**Hdhd5 Haloacid dehalogenase-like hydrolase domain-containing 5 in Mus musculus**

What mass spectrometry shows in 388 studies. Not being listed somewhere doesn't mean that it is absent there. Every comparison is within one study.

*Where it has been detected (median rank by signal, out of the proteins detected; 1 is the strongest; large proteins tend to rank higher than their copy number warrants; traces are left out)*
• sperm  #560 of 4200 (3 studies, 520 to 1500)
• skeletal muscle fibers  #400 of 1800 (1 study)
• orthotopic ovarian tumor  #400 of 930 (1 study)
• naive CD4+ T cells  #850 of 3500 (4 studies, 700 to 1300)
• muscle-tendon junction  #910 of 3400 (1 study)
• testis  #1400 of 5500 (8 studies, middle half 1300 to 1600)
• CD4+ T cells  #1500 of 6100 (9 studies, middle half 1100 to 2800)
• soleus muscle  #1300 of 4500 (6 studies, 430 to 1600)
• adipose tissue  #1600 of 6500 (1 study)
• kidney tubules  #1500 of 6100 (2 studies, 1400 to 1600)
• activated CD4+ T cells  #1400 of 4600 (2 studies, 1300 to 1400)
• astrocytes  #1700 of 6800 (2 studies, 1000 to 2400)
• cardiomyocytes  #870 of 1800 (3 studies, 820 to 2000)
• MII oocytes  #1500 of 5200 (3 studies, 1300 to 2000)
• spleen T cells  #1200 of 3300 (1 study)
• left ventricle  #1500 of 4800 (5 studies, 1100 to 2300)
• rectus femoris muscle  #1100 of 2700 (1 study)
• natural killer cells  #1500 of 4600 (2 studies, 1200 to 1800)
• primary hepatocytes  #1500 of 4900 (2 studies, 1400 to 1700)
• gastrocnemius muscle  #1400 of 3800 (4 studies, 1200 to 2100)
• tibialis anterior muscle  #1300 of 3000 (1 study)
• skeletal muscle  #1400 of 3700 (12 studies, middle half 1000 to 2000)
• hepatocytes  #1500 of 3900 (5 studies, 910 to 2600)
• brown adipose tissue  #1600 of 4500 (8 studies, middle half 1300 to 1800)
• late 1-cell embryo  #1700 of 5200 (2 studies, 1400 to 2000)
• late 2-cell embryo  #1700 of 5200 (2 studies, 1500 to 2000)
• tendon  #1500 of 3600 (1 study)
• liver  #1800 of 5100 (75 studies, middle half 1500 to 2000)
• right ventricle  #1700 of 4900 (3 studies, 1300 to 2300)
• CD8+ T cells  #2100 of 6700 (11 studies, middle half 1300 to 3000)
• gastric epithelial cells  #1700 of 4400 (1 study)
• heart  #1700 of 4400 (24 studies, middle half 1500 to 2100)
• heart left ventricle  #1700 of 4200 (3 studies, 910 to 2200)
• thymus  #2300 of 7800 (3 studies, 1500 to 3300)
• gonadal adipose tissue  #2100 of 6400 (1 study)
• diaphragm  #2100 of 6100 (1 study)
• morula  #1700 of 4300 (2 studies, 1500 to 2000)
• large intestine  #2300 of 7300 (1 study)
• pancreatic islets  #2500 of 8400 (3 studies, 2200 to 2500)
• γδT17 cells  #2100 of 6100 (1 study)
• stomach  #2400 of 7700 (3 studies, 1400 to 5500)
• heart infarct border zone  #1500 of 2900 (1 study)
• T cells  #2200 of 6100 (3 studies, 1400 to 3600)
• Y1 cells  #1600 of 3400 (1 study)
• pluripotent stem cells  #2400 of 7000 (1 study)
• intestinal epithelial cells  #2400 of 7300 (1 study)
• kidney  #2200 of 5700 (21 studies, middle half 1900 to 2700)
• nucleus accumbens  #2100 of 5400 (1 study)
• colon  #2600 of 7500 (5 studies, 360 to 4500)
• 2-cell embryo  #1400 of 2200 (1 study)
• round spermatids  #2400 of 6100 (2 studies, 2200 to 2500)
• muscle stem cells  #2300 of 5900 (2 studies, 480 to 4100)
• naive CD8+ T cells  #2100 of 4700 (2 studies, 1900 to 2200)
• oocytes and preimplantation embryos  #1600 of 2600 (1 study)
• liver-recruited macrophages  #2100 of 4600 (1 study)
• muscle  #1800 of 3500 (2 studies)
• forebrain  #2700 of 7600 (1 study)
• 1-cell embryo  #1500 of 2500 (1 study)
• Th17 cells  #2500 of 6000 (1 study)
• oocytes  #1900 of 3700 (3 studies, 1500 to 2100)
• colon epithelium (Mus musculus with Citrobacter rodentium)  #2500 of 6300 (1 study)
• quadriceps muscle  #2200 of 4700 (2 studies, 1700 to 2700)
• spermatocytes  #2700 of 7000 (1 study)
• spleen B cells  #2500 of 5900 (2 studies, 1600 to 3300)
• activated splenocytes  #2300 of 5000 (1 study)
• ovary  #2700 of 6900 (2 studies, 2500 to 2900)
• fetal liver HSPCs  #1900 of 3300 (1 study)
• colon epithelial cells  #2500 of 5800 (4 studies, 1800 to 4100)
• spermatogonia  #2500 of 5900 (2 studies, 2500 to 2600)
• gastruloids  #2300 of 5000 (1 study)
• kidney glomerulus  #3100 of 8800 (1 study)
• blastocyst  #2200 of 4400 (3 studies, 1700 to 2700)
• mIMCD3 cells  #2500 of 5400 (1 study)
• spinal cord stem cell cultures  #2400 of 4900 (1 study)
• brain endothelial cells  #2500 of 5500 (3 studies, 2300 to 3100)
• marginal zone B cells  #2400 of 4900 (1 study)
• splenic marginal zone B cells  #2400 of 4900 (1 study)
• glomerulus  #2500 of 5100 (2 studies, 2000 to 2900)
• neuroblastoma tumor  #3200 of 8200 (2 studies, 2700 to 3600)
• activated B cells  #3100 of 7800 (2 studies, 2400 to 3800)
• hematopoietic progenitor cells  #2800 of 6600 (1 study)
• C2C12 cells  #3000 of 7200 (1 study)
• MH22a cells  #2800 of 6300 (1 study)
• cortex  #2900 of 6700 (1 study)
• small intestine  #3000 of 6900 (1 study)
• KP-1 cells  #2200 of 3600 (1 study)
• MIN6 cells  #3300 of 8300 (1 study)
• full-grown oocytes  #2300 of 3800 (2 studies, 2100 to 2500)
• midbrain  #2600 of 5100 (1 study)
• dentate gyrus  #2600 of 4700 (1 study)
• BV-2 cells  #3200 of 7100 (2 studies, 2100 to 4200)
• calvaria  #2600 of 4600 (1 study)
• KPK cells  #2300 of 3700 (1 study)
• spleen  #3300 of 7000 (10 studies, middle half 2100 to 3500)
• pancreas  #3300 of 7400 (2 studies, 2900 to 3800)
• J774A.1 cells  #3000 of 5900 (1 study)
• intestinal organoids  #2900 of 5300 (2 studies, 2600 to 3100)
• embryonic stem cells  #2900 of 5600 (15 studies, middle half 2400 to 3300)
• Neuro-2a cells  #3400 of 7200 (2 studies, 3200 to 3500)
• brain  #3200 of 6700 (17 studies, middle half 3000 to 4000)
• mini-oocytes  #3200 of 6000 (1 study)
• cerebellum  #3400 of 6900 (3 studies, 3300 to 4300)
• B cells  #3200 of 6000 (3 studies, 2300 to 3900)
• peritoneal macrophages  #3400 of 6800 (1 study)
• thalamus  #3900 of 8800 (1 study)
• B16 cells  #3100 of 5600 (1 study)
• subcutaneous white adipose tissue  #3200 of 6100 (3 studies, 2300 to 3600)
• splenic red pulp macrophages  #3300 of 6400 (1 study)
• hypothalamus  #3500 of 7100 (3 studies, 3300 to 4300)
• glomeruli  #4200 of 9700 (1 study)
• cerebral cortex  #3500 of 7000 (5 studies, 3100 to 4000)
• Th2 cells  #3600 of 7200 (2 studies, 3200 to 4000)
• bone marrow  #3700 of 7600 (2 studies, 2200 to 5200)
• Ba/F3 cells  #3000 of 4900 (1 study)
• cytotoxic T cells  #3500 of 6600 (5 studies, 3100 to 4500)
• cortical cultures (Mus musculus with Human alphaherpesvirus 1)  #2800 of 4100 (1 study)
• CGR8 cells  #3400 of 6000 (1 study)
• striatum  #3700 of 7000 (2 studies, 3100 to 4200)
• small intestine epithelium  #3100 of 4900 (1 study)
• hippocampus  #3600 of 6800 (9 studies, middle half 3000 to 4300)
• subcutaneous adipose tissue  #4100 of 8700 (1 study)
• right atrium  #3300 of 5500 (2 studies, 3000 to 3600)
• cortical cultures  #2900 of 4200 (1 study)
• hippocampal neurons  #3900 of 7300 (2 studies, 3700 to 4100)
• epididymal white adipose tissue  #3700 of 6700 (2 studies, 3400 to 4100)
• left atrium  #3300 of 5300 (2 studies, 2800 to 3800)
• neural stem cells  #3300 of 5200 (2 studies, 930 to 5700)
• intestine  #4100 of 8000 (1 study)
• lung  #3800 of 6800 (10 studies, middle half 2600 to 4500)
• RAW264.7 cells  #3500 of 5700 (2 studies)
• immortalized macrophages  #3300 of 4900 (1 study)
• peritoneal mast cells  #3200 of 4700 (1 study)
• visceral adipose tissue  #4400 of 8700 (1 study)
• immortalized bone marrow-derived macrophages  #3800 of 6300 (1 study)
• proximal colon  #3700 of 5900 (1 study)
• preosteoclasts  #3600 of 5600 (1 study)
• bEnd.3 cells  #3500 of 5300 (2 studies, 3300 to 3800)
• cancer-associated fibroblasts  #3600 of 5500 (1 study)
• fibroblasts  #4300 of 7900 (1 study)
• bone marrow-derived macrophages  #3900 of 6400 (4 studies, 2500 to 5200)
• IMG microglial cells  #4300 of 7700 (2 studies, 4100 to 4400)
• lung tumor  #3600 of 5500 (1 study)
• prefrontal cortex  #3900 of 6300 (2 studies, 3800 to 4000)
• spinal cord macrophages  #4500 of 8400 (1 study)
• microglia  #4100 of 6800 (4 studies, 3300 to 4900)
• lymph node T cells  #4100 of 7000 (1 study)
• BMA3.1A7 cells  #3700 of 5500 (1 study)
• distal colon  #3800 of 6000 (1 study)
• forearm bone  #4000 of 6400 (1 study)
• blood progenitor cells  #4600 of 8300 (1 study)
• dorsal root ganglion  #4800 of 8800 (2 studies, 4700 to 4800)
• retina  #4200 of 6700 (4 studies, 3100 to 5300)
• cultured microglia  #4300 of 7000 (1 study)
• LM3 cells  #4000 of 5800 (1 study)
• gonadal white adipocytes  #4600 of 7600 (1 study)
• embryo head  #4600 of 7400 (1 study)
• thoracic aorta  #4800 of 7900 (1 study)
• cardiac outflow tract  #4300 of 6200 (1 study)
• embryonic fibroblasts  #4800 of 7300 (4 studies, 3000 to 5200)
• sciatic nerve  #4700 of 6700 (2 studies, 4400 to 4900)
• B16-F10 cells  #4900 of 7400 (1 study)
• lung fibroblasts  #5000 of 7100 (1 study)
• anterior presomitic mesoderm  #5100 of 7500 (1 study)
• cortical neurons  #5500 of 8600 (1 study)

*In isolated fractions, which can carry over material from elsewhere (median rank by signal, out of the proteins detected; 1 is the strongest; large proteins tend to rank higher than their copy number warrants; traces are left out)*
• liver, nuclear extract  #840 of 6500 (1 study)
• brown adipose tissue, mitochondria  #760 of 4300 (1 study)
• cerebral cortex, synaptosomes  #1200 of 8100 (1 study)
• kidney, nuclear extract  #1200 of 7200 (1 study)
• cerebral cortex, synaptoneurosomes  #690 of 2300 (1 study)
• hippocampus, synaptosomes  #1500 of 8100 (1 study)
• gonadal white adipocytes, culture medium  #1400 of 6900 (1 study)
• liver, cytoplasm  #1400 of 6600 (1 study)
• gastrocnemius muscle, soluble fraction  #1300 of 4300 (1 study)
• bone marrow, membranes  #2100 of 8500 (1 study)

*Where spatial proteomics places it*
• mitochondrion  liver, E14TG2a cells

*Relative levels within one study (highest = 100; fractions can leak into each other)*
• right ventricle 100, left ventricle 100, right atrium 31, left atrium 27
• kidney 100, thymus 47, spleen 42, lung 40
• liver 100, kidney 93, brain 45
• heart 100, skeletal muscle 75, liver 57, gonadal adipose tissue 27, down to lung 10
• fractions of 4T1 cells: motile vesicles 100, blebbisomes 73, 2800 g pellet 42, large extracellular vesicles 14, down to small extracellular vesicles 7

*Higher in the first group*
• mouse Ba/F3 cells expressing FLT3-ITD with the insertion in the juxtamembrane domain; quizartinib (24 h) vs untreated: 1.6x (n=4)
• mouse Ba/F3 cells expressing FLT3-ITD with the insertion in the tyrosine kinase domain; quizartinib (24 h) vs untreated: 1.6x (n=4)
• FACS-sorted blood progenitor cells from mice; GATA-2 -77 enhancer mutant vs wild type: 1.5x (n=3)
• brain of C57BL/6J mice; 4 weeks vs 1 week of age: 2.5x (n=9)
• mouse embryonic fibroblasts and early iPSC colonies during reprogramming with Yamanaka factors; CYLD-deficient vs wild-type, day 4 of reprogramming: 1.6x (n=3)
• mouse E14 embryonic stem cells; mTOR inhibitor (48 h) vs untreated: 1.8x (n=3)
• gastrocnemius muscle of adult male mice; COX10 knockout vs wild type: 2.1x (n=3)
• heart of young mice; cardiac-specific Cox10 knockout vs wild type: 1.4x (n=5)
• Percoll-purified mitochondria from hearts of mice; Polrmt knockout vs control: 1.6x (n=9)
• Percoll-purified mitochondria from hearts of mice; Tfam knockout vs control: 1.6x (n=2)
• Percoll-purified mitochondria from hearts of mice; Mterf4 knockout vs control: 1.5x (n=4)
• Percoll-purified mitochondria from hearts of mice; Lrpprc knockout vs control: 2.1x (n=3)
• Percoll-purified mitochondria from hearts of mice; Twnk knockout vs control: 1.8x (n=3)
• NP-40 soluble fraction of left ventricles of 14-17 week old mice; Rbm20 knockout vs wild type: 1.6x (n=4)
• kidney of C57BL/6J mice; 4 weeks vs 1 week of age: 2.2x (n=10)
• liver of male C57BL/6 mice; NPLC0393 vs no NPLC0393, both with CCl4: 1.4x (n=3)
• liver tissue of adult male C57BL/6N mice on a high-fat diet; IMT vs vehicle, both on a high-fat diet: 1.7x (n=3)
• primary hepatocytes isolated from liver of adult male C57BL/6NTac mice and 2D-cultured vs liver of adult male C57BL/6NTac mice; 24 h 2D culture of primary hepatocytes vs whole liver: 5.3x (n=8)
• sorted male germ cells from mouse testis; early diplotene vs late pachytene spermatocytes: 1.9x (n=3)
• subcutaneous white adipose tissue of male C57BL/6J mice; cold (5 °C) vs thermoneutral (30 °C), 3 weeks: 1.5x (n=5)

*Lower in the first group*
• primary B cells from mouse lymph nodes; activated vs naive: 2.5x (n=3)
• CD19+ B cells sorted from lymph nodes of adult C57BL/6 mice; LPS and IL-4 (24 h) vs naive: 2.2x (n=3)
• B cells purified from lymph nodes of adult C57BL/6 mice; anti-CD40 + IL-4 (40 h) vs naive: 1.8x (n=3)
• B cells purified from lymph nodes of adult C57BL/6 mice; anti-IgM + anti-CD40 (40 h) vs naive: 2x (n=3)
• membrane fraction of bone marrow cells from INR leukemic mice co-cultured with bone marrow endothelial cells; Compound 27 Elovl1 inhibitor (7 days) vs vehicle: 1.7x (n=3)
• interscapular brown adipose tissue of mice; high-fat diet vs normal chow diet: 1.6x (n=4)
• C2C12 mouse myotubes; T-cadherin siRNA vs control siRNA: 1.7x (n=4)
• CD8+ T cells from wild-type mice; CD3/CD28 stimulation for 48 h vs not stimulated, Foxk1 knockout: 3x (n=4)
• EpCAM+ colonic epithelial cells sorted from distal colon of C57BL/6 mice; wild-type C. rodentium-attached cells (6 dpi) vs uninfected: 1.6x (n=3)
• EpCAM+ colonic epithelial cells sorted from distal colon of C57BL/6 mice; CRM12 C. rodentium-attached cells (6 dpi) vs uninfected: 1.4x (n=3)
• in vitro activated cytotoxic T lymphocytes from mouse, maintained in IL-2; Usp30 knockout vs wild type, IL-2 maintained: 3.9x (n=4)
• in vitro activated cytotoxic T lymphocytes from mouse, maintained in IL-2; Usp30 knockout vs wild type, both restimulated with anti-CD3 for 4.5 h: 2.4x (n=4)
• in vitro activated cytotoxic T lymphocytes from mouse, maintained in IL-2; Usp30 knockout vs wild type, both restimulated with anti-CD3 for 4.5 h plus cycloheximide: 2.9x (n=4)
• mouse embryonic fibroblasts and early iPSC colonies during reprogramming with Yamanaka factors; day 3 vs day 0 of reprogramming, wild-type: 2.8x (n=3)
• mouse embryonic stem cells (E14TG2a) differentiated towards epiblast-like cells; 24 h of epiblast-like cell induction vs untreated: 1.6x (n=4)
• mouse embryonic stem cells (E14TG2a) differentiated towards epiblast-like cells; 48 h of epiblast-like cell induction vs untreated: 2.5x (n=4)
• mouse embryonic stem cells (E14TG2a) differentiated towards epiblast-like cells; 72 h of epiblast-like cell induction vs untreated: 2.4x (n=4)
• mouse E14Tg2a embryonic stem cells; serum/LIF steady state vs 2iL ground state: 2.3x (n=3)
• mouse E14Tg2a embryonic stem cells; epiblast-like stem cells (72 h) vs 2iL ground state: 1.5x (n=3)
• epiblast-like cells differentiated for 48 h from mouse J1 embryonic stem cells vs naive mouse J1 embryonic stem cells cultured in 2i/LIF; epiblast-like cells (48 h differentiation) vs naive embryonic stem cells, both wild type: 2x (n=3)
• mouse embryonic stem cell-derived gastruloids; 48 h vs 0 h: 1.7x (n=3)
• mouse embryonic stem cell-derived gastruloids; 72 h vs 0 h: 2.8x (n=3)
• mouse embryonic stem cell-derived gastruloids; 96 h vs 0 h: 2.6x (n=3)
• mouse embryonic stem cell-derived gastruloids; 120 h vs 0 h: 2.5x (n=3)
• immortalized adult-derived mouse microglial (IMG) cells; LPS (24 h) vs untreated, in wild type cells: 1.5x (n=3)
• immortalized adult-derived mouse microglial (IMG) cells; LPS (24 h) vs untreated, in Kdm5b knockout cells: 1.7x (n=3)
• immortalized mouse macrophages (wild type); LPS (24 h) vs untreated: 2.3x (n=3)
• immortalized mouse macrophages with CRISPR MARCKS knockout; LPS (24 h) vs untreated, in MARCKS knockout cells: 1.7x (n=3)
• Slc33a1 knockout KPK mouse lung cancer cells; Slc33a1 knockout with empty vector vs Slc33a1 cDNA add-back: 1.6x (n=3)
• liver of male C57BL/6 mice; CCl4 vs olive oil control: 1.4x (n=3)
• cultured primary mouse mast cells; IgE and IL-4 vs untreated: quantified only in untreated (n=4)
• cultured primary mouse mast cells; IL-4 and IL-33 vs untreated: 2.4x (n=4)
• naive CD4+ T cells purified from spleens of mice; 24 h activation with anti-CD3/CD28 vs resting, young mice: 2x (n=3)
• right ventricle of mice; Pkp2 conditional knockout vs control: 1.4x (n=5)
• splenic B cells from adult C57BL/6J mice; fluvastatin pre-treatment vs none, both LPS + IL-4 in normal medium: 3.8x (n=4)
• flow-sorted splenic CD4+ T cells from Plasmodium chabaudi-infected mice at day 6 of infection; activated (CD11a-positive) vs control (CD11a-negative) CD4+ T cells, in wild-type mice: 1.9x (n=3)
• flow-sorted splenic CD4+ T cells from Plasmodium chabaudi-infected mice at day 6 of infection; activated (CD11a-positive) vs control (CD11a-negative) CD4+ T cells, in P2rx7 knockout mice: 1.7x (n=3)

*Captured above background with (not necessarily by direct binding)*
• antibody-guided proximity-labeling pull-downs from mouse RAW264.7 macrophage cells; SSBP1 antibody vs PABPC1 antibody: 3.1x (n=3)

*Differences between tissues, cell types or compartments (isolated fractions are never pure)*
• extracellular vesicles from mouse 4T1 breast cancer cells; MoVes vs small EVs: 14x higher (n=3)
• extracellular vesicles from mouse 4T1 breast cancer cells; MoVes vs large EVs: 5.9x higher (n=3)
• Mus musculus; dorsal spinal cord vs dorsal root ganglia: 1.8x higher (n=6)
• Mus musculus; kidney vs brain: 2x higher (n=2)
• Mus musculus nuclear extract; kidney vs liver, ZT4: 1.5x lower (n=3)
• heart tissue of mice; left atrium vs left ventricle: 3.6x lower (n=3)
• Mus musculus; liver vs brain: 2.2x higher (n=2)
• Mus musculus; lung vs kidney: 2.7x lower (n=3)
• Mus musculus nuclear extract; lung vs liver, ZT7: 3.4x lower (n=3)
• Mus musculus nuclear extract; lung vs liver, ZT10: 5.8x lower (n=3)
• heart tissue of mice; right atrium vs right ventricle: 3.1x lower (n=3)
• soleus muscle of mice, dissected into parts; tendon vs central muscle: 2.3x lower (n=4)
• soleus muscle of mice, dissected into parts; tendon vs muscle-tendon junction: 2x lower (n=4)